MAVS N-terminal proteoform versus full-length MAVS anti-FLAG pull-downs in human HEK293T cells

FLAG-tagged full-length MAVS and an N-terminally truncated MAVS proteoform were each expressed in human HEK293T cells and isolated from lysates with anti-FLAG antibody. The two pull-downs were compared directly. Full-length MAVS uses its N-terminal CARD domain to relay antiviral signals that induce interferon and interferon-stimulated genes. A form missing part of the N-terminus may lose this signalling ability.

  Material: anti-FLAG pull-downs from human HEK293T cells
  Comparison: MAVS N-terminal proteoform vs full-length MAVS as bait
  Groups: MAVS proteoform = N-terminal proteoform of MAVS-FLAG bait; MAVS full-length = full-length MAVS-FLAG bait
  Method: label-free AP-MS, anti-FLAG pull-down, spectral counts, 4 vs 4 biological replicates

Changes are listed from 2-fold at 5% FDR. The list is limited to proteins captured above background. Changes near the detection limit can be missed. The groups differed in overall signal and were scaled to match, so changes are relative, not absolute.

Of 2160 proteins compared, none was higher and 2 lower in “MAVS proteoform” than in “MAVS full-length”.

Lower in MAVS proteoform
Gene name,Protein,Factor,Same direction in
ISG15,Ubiquitin-like protein ISG15,8.7-fold,4/4
STAT1,Signal transducer and activator of transcription 1-alpha/beta,8.5-fold,4/4

The two proteins that are lower with the proteoform, ISG15 and STAT1, are both products of interferon-stimulated genes. Overexpressed full-length MAVS can trigger interferon signalling, so the difference may reflect how much of these proteins the transfected cells make, rather than direct binding to MAVS.